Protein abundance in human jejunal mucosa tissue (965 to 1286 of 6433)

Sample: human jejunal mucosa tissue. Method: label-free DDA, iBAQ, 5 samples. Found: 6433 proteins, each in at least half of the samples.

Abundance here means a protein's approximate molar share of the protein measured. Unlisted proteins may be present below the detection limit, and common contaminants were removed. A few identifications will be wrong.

| Gene | Protein id | Abundance (ppm) | Seen in |
| --- | --- | --- | --- |
| SEC24C | P53992 | 140 | 5/5 |
| EHD1 | Q9H4M9 | 140 | 5/5 |
| Snu13 | Q9D0T1 | 140 | 5/5 |
| ALDOC | P09972 | 140 | 5/5 |
| PSMD5 | Q16401 | 140 | 5/5 |
| HSD17B12 | Q53GQ0 | 140 | 5/5 |
| MEP1A | Q16819 | 140 | 5/5 |
| SAMHD1 | Q9Y3Z3 | 140 | 5/5 |
| ADH1B | P00325 | 140 | 5/5 |
| SHMT1 | P34896 | 140 | 5/5 |
| MYDGF | Q969H8 | 140 | 5/5 |
| MT-CO1 | P00395 | 140 | 5/5 |
| SFXN1 | Q9H9B4 | 140 | 5/5 |
| Dynll2 | Q9D0M5 | 140 | 5/5 |
| ERGIC1 | Q969X5 | 140 | 5/5 |
| COL6A2 | P12110 | 140 | 5/5 |
| ADH4 | P08319 | 140 | 5/5 |
| NONO | Q15233 | 140 | 5/5 |
| APOC1 | P02654 | 140 | 5/5 |
| PARP10 | Q53GL7 | 140 | 5/5 |
| RBKS | Q9H477 | 140 | 5/5 |
| SAMM50 | Q9Y512 | 140 | 5/5 |
| IGHA2 | P01877 | 140 | 4/5 |
| TMEM253 | P0C7T8 | 140 | 5/5 |
| HNRNPA3 | P51991 | 140 | 5/5 |
| CHCHD10 | Q8WYQ3 | 140 | 4/5 |
| PPP1R14B | Q96C90 | 140 | 4/5 |
| FBN1 | P35555 | 140 | 5/5 |
| S100A16 | Q96FQ6 | 140 | 5/5 |
| PSMA2 | P25787 | 140 | 5/5 |
| IFI30 | P13284 | 140 | 5/5 |
| ERLIN2 | O94905 | 140 | 5/5 |
| FTL | P02792 | 140 | 5/5 |
| DARS1 | P14868 | 140 | 5/5 |
| AHNAK | Q09666 | 140 | 5/5 |
| SEPTIN2 | Q15019 | 140 | 5/5 |
| FIS1 | Q9Y3D6 | 140 | 5/5 |
| Rpl34 | Q9D1R9 | 140 | 5/5 |
| Bub3 | Q9WVA3 | 140 | 5/5 |
| TOMM40 | O96008 | 140 | 5/5 |
| U2af2 | P26369 | 140 | 5/5 |
| RTCB | Q9Y3I0 | 140 | 5/5 |
| SYPL1 | Q16563 | 140 | 5/5 |
| Psmc6 | P62334 | 140 | 5/5 |
| Ahcyl1 | Q80SW1 | 140 | 5/5 |
| NIT2 | Q9NQR4 | 130 | 5/5 |
| GBA3 | Q9H227 | 130 | 5/5 |
| REG4 | Q9BYZ8 | 130 | 5/5 |
| TOMM5 | Q8N4H5 | 130 | 4/5 |
| ILF3 | Q12906 | 130 | 5/5 |
| ATP1B3 | P54709 | 130 | 5/5 |
| LIPA | P38571 | 130 | 5/5 |
| CLIC5 | Q9NZA1 | 130 | 5/5 |
| CAPG | P40121 | 130 | 5/5 |
| ITGB4 | P16144 | 130 | 5/5 |
| NANS | Q9NR45 | 130 | 5/5 |
| CKB | P12277 | 130 | 5/5 |
| ATP6V0C | P27449 | 130 | 4/5 |
| STIP1 | P31948 | 130 | 5/5 |
| RPL29 | P47914 | 130 | 5/5 |
| CSTF2 | P33240 | 130 | 5/5 |
| ST13/ST13P5/ST13P4 | P50502 | 130 | 5/5 |
| SPTBN1 | Q01082 | 130 | 5/5 |
| HMGB2 | P26583 | 130 | 5/5 |
| TMED10 | P49755 | 130 | 5/5 |
| TMX1 | Q9H3N1 | 130 | 4/5 |
| SMS | P52788 | 130 | 5/5 |
| LPP | Q93052 | 130 | 5/5 |
| PDLIM5 | Q96HC4 | 130 | 5/5 |
| H1-10 | Q92522 | 130 | 5/5 |
| CPNE3 | O75131 | 130 | 5/5 |
| SNAPIN | O95295 | 130 | 5/5 |
| AIMP2 | Q13155 | 130 | 5/5 |
| APCS | P02743 | 130 | 5/5 |
| OCIAD1 | Q9NX40 | 130 | 5/5 |
| CLDN7 | O95471 | 130 | 5/5 |
| DNM2 | P50570 | 130 | 5/5 |
| LACTB2 | Q53H82 | 130 | 5/5 |
| Sec61g | P60060 | 130 | 5/5 |
| SUMF2 | Q8NBJ7 | 130 | 5/5 |
| CCDC120 | Q96HB5 | 130 | 4/5 |
| NDUFA12 | Q9UI09 | 130 | 5/5 |
| IGHV3-7/IGHV3-48/IGHV3-11/… | P01780 | 130 | 5/5 |
| ERP44 | Q9BS26 | 130 | 5/5 |
| PMVK | Q15126 | 130 | 5/5 |
| ECI2 | O75521 | 130 | 5/5 |
| ISG15 | P05161 | 130 | 5/5 |
| Tra2b | P62996 | 130 | 4/5 |
| NDUFA11 | Q86Y39 | 130 | 5/5 |
| TRMT112 | Q9UI30 | 130 | 4/5 |
| HIBCH | Q6NVY1 | 130 | 5/5 |
| OLFM4 | Q6UX06 | 130 | 5/5 |
| Tuba4a | P68368 | 130 | 5/5 |
| PSMD4 | P55036 | 120 | 5/5 |
| MANF | P55145 | 120 | 5/5 |
| XDH | P47989 | 120 | 5/5 |
| PCYOX1 | Q9UHG3 | 120 | 5/5 |
| DYNC1H1 | Q14204 | 120 | 5/5 |
| RANBP1 | P43487 | 120 | 5/5 |
| OSTF1 | Q92882 | 120 | 5/5 |
| PICALM | Q13492 | 120 | 5/5 |
| CD9 | P21926 | 120 | 5/5 |
| COASY | Q13057 | 120 | 5/5 |
| ABCD3 | P28288 | 120 | 5/5 |
| ANXA6 | P08133 | 120 | 5/5 |
| ACOT2 | P49753 | 120 | 5/5 |
| MTHFD1 | P11586 | 120 | 5/5 |
| Rps23 | P62267 | 120 | 5/5 |
| VTA1 | Q9NP79 | 120 | 5/5 |
| DYNLRB1 | Q9NP97 | 120 | 5/5 |
| QPRT | Q15274 | 120 | 5/5 |
| TSN | Q15631 | 120 | 5/5 |
| SRSF10 | O75494 | 120 | 4/5 |
| HLA-DMA | P28067 | 120 | 5/5 |
| GNPDA1 | P46926 | 120 | 5/5 |
| NNT | Q13423 | 120 | 5/5 |
| DAZAP1 | Q96EP5 | 120 | 5/5 |
| ITPA | Q9BY32 | 120 | 5/5 |
| UBE2L3/UBE2L5 | P68036 | 120 | 5/5 |
| IDH3B | O43837 | 120 | 5/5 |
| CORO1A | P31146 | 120 | 5/5 |
| MYL9 | P24844 | 120 | 5/5 |
| SCO1 | O75880 | 120 | 5/5 |
| DDC | P20711 | 120 | 5/5 |
| ABHD6 | Q9BV23 | 120 | 5/5 |
| Psmc5 | P62196 | 120 | 5/5 |
| EPPK1 | P58107 | 120 | 5/5 |
| SPTB | P11277 | 120 | 5/5 |
| DMAC1 | Q96GE9 | 120 | 4/5 |
| GHDC | Q8N2G8 | 120 | 5/5 |
| Ube2m | P61082 | 120 | 5/5 |
| DPP4 | P27487 | 120 | 5/5 |
| CPA3 | P15088 | 120 | 5/5 |
| PDCD4 | Q53EL6 | 120 | 5/5 |
| NT5C | Q8TCD5 | 120 | 5/5 |
| TARDBP | Q13148 | 120 | 5/5 |
| QARS1 | P47897 | 120 | 5/5 |
| DDX5 | P17844 | 120 | 5/5 |
| ARSA | P15289 | 120 | 5/5 |
| PPCS | Q9HAB8 | 120 | 5/5 |
| COPS8 | Q99627 | 120 | 5/5 |
| B2M | P61769 | 120 | 5/5 |
| OCIAD2 | Q56VL3 | 120 | 5/5 |
| HTATIP2 | Q9BUP3 | 110 | 5/5 |
| NLRP6 | P59044 | 110 | 5/5 |
| MPP1 | Q00013 | 110 | 5/5 |
| TTLL12 | Q14166 | 110 | 5/5 |
| IGHG3 | P01860 | 110 | 5/5 |
| MFAP5 | Q13361 | 110 | 5/5 |
| HLA-DQB1 | P01920 | 110 | 4/5 |
| HDHD5 | Q9BXW7 | 110 | 5/5 |
| ISOC2 | Q96AB3 | 110 | 5/5 |
| HEPH | Q9BQS7 | 110 | 5/5 |
| MCCC2 | Q9HCC0 | 110 | 5/5 |
| SYAP1 | Q96A49 | 110 | 5/5 |
| NDRG2 | Q9UN36 | 110 | 5/5 |
| PBDC1 | Q9BVG4 | 110 | 5/5 |
| AKR1B1 | P15121 | 110 | 5/5 |
| CAPZA2 | P47755 | 110 | 5/5 |
| CIRBP | Q14011 | 110 | 5/5 |
| HPGD | P15428 | 110 | 5/5 |
| EXOSC6 | Q5RKV6 | 110 | 4/5 |
| RBM47 | A0AV96 | 110 | 5/5 |
| Snrpd2 | P62317 | 110 | 5/5 |
| UCHL3 | P15374 | 110 | 5/5 |
| FERMT3 | Q86UX7 | 110 | 5/5 |
| CCK | P06307 | 110 | 4/5 |
| FKBP1A | P62942 | 110 | 5/5 |
| HINT1 | P49773 | 110 | 5/5 |
| GPX4 | P36969 | 110 | 5/5 |
| ADD1 | P35611 | 110 | 5/5 |
| QDPR | P09417 | 110 | 5/5 |
| UGP2 | Q16851 | 110 | 5/5 |
| SNX2 | O60749 | 110 | 5/5 |
| MAT2B | Q9NZL9 | 110 | 5/5 |
| SARS2 | Q9NP81 | 110 | 5/5 |
| PAFAH1B2 | P68402 | 110 | 5/5 |
| API5 | Q9BZZ5 | 110 | 5/5 |
| RTRAF | Q9Y224 | 110 | 5/5 |
| HNRNPL | P14866 | 110 | 5/5 |
| AP2A1 | O95782 | 110 | 5/5 |
| VTN | P04004 | 110 | 5/5 |
| HEXB | P07686 | 110 | 5/5 |
| CRAT | P43155 | 110 | 5/5 |
| MPDU1 | O75352 | 110 | 5/5 |
| MRM1 | Q6IN84 | 110 | 4/5 |
| FN3K | Q9H479 | 110 | 5/5 |
| SH3BGRL2 | Q9UJC5 | 110 | 5/5 |
| ACOT13 | Q9NPJ3 | 110 | 5/5 |
| DOLPP1 | Q86YN1 | 110 | 5/5 |
| SNX12 | Q9UMY4 | 110 | 5/5 |
| SSB | P05455 | 110 | 5/5 |
| INF2 | Q27J81 | 110 | 5/5 |
| NAPA | P54920 | 110 | 5/5 |
| PDZK1/PDZK1P1 | Q5T2W1 | 110 | 5/5 |
| TMOD3 | Q9NYL9 | 110 | 5/5 |
| RPL3 | P39023 | 110 | 5/5 |
| GSDMD | P57764 | 110 | 5/5 |
| NTPCR | Q9BSD7 | 110 | 5/5 |
| EIF3A | Q14152 | 110 | 5/5 |
| HNRNPR | O43390 | 110 | 5/5 |
| PRELP | P51888 | 110 | 5/5 |
| CLN6 | Q9NWW5 | 110 | 3/5 |
| MFSD10 | Q14728 | 110 | 4/5 |
| ARPC1B | O15143 | 110 | 5/5 |
| ACSS1 | Q9NUB1 | 110 | 5/5 |
| PREP | P48147 | 110 | 5/5 |
| EIF3K | Q9UBQ5 | 110 | 5/5 |
| COL18A1 | P39060 | 110 | 5/5 |
| Rpl17 | Q9CPR4 | 110 | 5/5 |
| GFUS | Q13630 | 110 | 5/5 |
| SFN | P31947 | 110 | 5/5 |
| EPB41L3 | Q9Y2J2 | 100 | 5/5 |
| LRRC47 | Q8N1G4 | 100 | 5/5 |
| RIDA | P52758 | 100 | 5/5 |
| NDUFB8 | O95169 | 100 | 5/5 |
| SLC25A10 | Q9UBX3 | 100 | 5/5 |
| PEF1 | Q9UBV8 | 100 | 4/5 |
| Eif3e | P60229 | 100 | 5/5 |
| LONP1 | P36776 | 100 | 5/5 |
| ASPN | Q9BXN1 | 100 | 5/5 |
| EMD | P50402 | 100 | 4/5 |
| CAVIN3 | Q969G5 | 100 | 5/5 |
| ELOVL1 | Q9BW60 | 100 | 5/5 |
| PAXX | Q9BUH6 | 100 | 5/5 |
| ELOB | Q15370 | 100 | 5/5 |
| FGG | P02679 | 100 | 5/5 |
| AGPAT2 | O15120 | 100 | 5/5 |
| A2M | P01023 | 100 | 5/5 |
| SLC2A2 | P11168 | 100 | 5/5 |
| SAP18 | O00422 | 100 | 5/5 |
| Actr1a | P61164 | 100 | 5/5 |
| RPL36AL | Q969Q0 | 100 | 5/5 |
| Cltb | Q6IRU5 | 100 | 5/5 |
| RETSAT | Q6NUM9 | 100 | 5/5 |
| ALYREF | Q86V81 | 100 | 5/5 |
| MAPRE1 | Q15691 | 100 | 5/5 |
| ALDH6A1 | Q02252 | 100 | 5/5 |
| DERA | Q9Y315 | 100 | 5/5 |
| PPP1R7 | Q15435 | 100 | 5/5 |
| DSP | P15924 | 100 | 5/5 |
| DHRS4 | Q9BTZ2 | 100 | 5/5 |
| SQOR | Q9Y6N5 | 100 | 5/5 |
| ASS1 | P00966 | 100 | 5/5 |
| UBE2V2 | Q15819 | 100 | 5/5 |
| RUVBL2 | Q9Y230 | 100 | 5/5 |
| ALAD | P13716 | 100 | 5/5 |
| HBG2 | P69892 | 100 | 5/5 |
| TMUB1 | Q9BVT8 | 100 | 5/5 |
| FAF2 | Q96CS3 | 100 | 5/5 |
| MRPS34 | P82930 | 100 | 5/5 |
| SERPINC1 | P01008 | 99 | 5/5 |
| LSM5 | Q9Y4Y9 | 99 | 5/5 |
| LAD1 | O00515 | 99 | 5/5 |
| AP2A2 | O94973 | 99 | 5/5 |
| DPT | Q07507 | 99 | 4/5 |
| PAFAH1B1 | P43034 | 99 | 5/5 |
| SERPINA3 | P01011 | 99 | 5/5 |
| DARS2 | Q6PI48 | 98 | 5/5 |
| CNN3 | Q15417 | 98 | 5/5 |
| EML4 | Q9HC35 | 98 | 5/5 |
| IGLV1-47/IGLV1-44 | P01700 | 98 | 3/5 |
| PRPF19 | Q9UMS4 | 98 | 5/5 |
| SRPRB | Q9Y5M8 | 98 | 5/5 |
| PTMS | P20962 | 98 | 5/5 |
| CYP3A5 | P20815 | 97 | 5/5 |
| HNRNPUL2 | Q1KMD3 | 97 | 5/5 |
| COX20 | Q5RI15 | 97 | 5/5 |
| CORO1B | Q9BR76 | 96 | 5/5 |
| Csnk2b | P67871 | 96 | 5/5 |
| CFB | P00751 | 96 | 5/5 |
| PCCB | P05166 | 96 | 5/5 |
| PSMD2 | Q13200 | 96 | 5/5 |
| EIF2S3/EIF2S3B | P41091 | 96 | 5/5 |
| UFL1 | O94874 | 96 | 5/5 |
| ADPRS | Q9NX46 | 96 | 5/5 |
| TMED9 | Q9BVK6 | 96 | 5/5 |
| MYO15B | Q96JP2 | 95 | 5/5 |
| RAB8A | P61006 | 95 | 5/5 |
| PDF | Q9HBH1 | 95 | 5/5 |
| TSPAN13 | O95857 | 95 | 5/5 |
| MAP2K2 | P36507 | 95 | 5/5 |
| IMPA1 | P29218 | 95 | 5/5 |
| Psmd14 | O35593 | 94 | 5/5 |
| ATOX1 | O00244 | 94 | 5/5 |
| ACSF2 | Q96CM8 | 94 | 5/5 |
| HACL1 | Q9UJ83 | 94 | 5/5 |
| ARHGAP1 | Q07960 | 94 | 5/5 |
| TPD52L2 | O43399 | 93 | 5/5 |
| SF3B3 | Q15393 | 93 | 5/5 |
| FUBP1 | Q96AE4 | 93 | 5/5 |
| PDXK | O00764 | 93 | 5/5 |
| WASF2 | Q9Y6W5 | 93 | 5/5 |
| NDUFB11 | Q9NX14 | 93 | 5/5 |
| NOP58 | Q9Y2X3 | 93 | 5/5 |
| DPP3 | Q9NY33 | 93 | 5/5 |
| ECHDC1 | Q9NTX5 | 92 | 5/5 |
| ESYT1 | Q9BSJ8 | 92 | 5/5 |
| ACLY | P53396 | 92 | 5/5 |
| BDH1 | Q02338 | 92 | 5/5 |
| CRKL | P46109 | 92 | 5/5 |
| TMEM109 | Q9BVC6 | 92 | 4/5 |
| PROCR | Q9UNN8 | 92 | 4/5 |
| NCLN | Q969V3 | 92 | 5/5 |
| SDHC | Q99643 | 92 | 5/5 |
| PRKDC | P78527 | 91 | 5/5 |
| TMT1B | Q6UX53 | 91 | 5/5 |
| SRP9 | P49458 | 91 | 4/5 |
| Spcs3 | Q6ZWQ7 | 91 | 5/5 |
| RCN1 | Q15293 | 91 | 5/5 |
| SLC39A11 | Q8N1S5 | 91 | 5/5 |
| PUDP | Q08623 | 91 | 5/5 |
| FBXL8 | Q96CD0 | 90 | 4/5 |
| DPEP1 | P16444 | 90 | 5/5 |
| Camk2d | Q6PHZ2 | 90 | 5/5 |
| RAB21 | Q9UL25 | 90 | 5/5 |
| COQ9 | O75208 | 90 | 5/5 |
| ARF5 | P84085 | 90 | 5/5 |
| CAB39 | Q9Y376 | 90 | 5/5 |
| RBM39 | Q14498 | 90 | 5/5 |
| CASP6 | P55212 | 90 | 5/5 |
| USP14 | P54578 | 90 | 5/5 |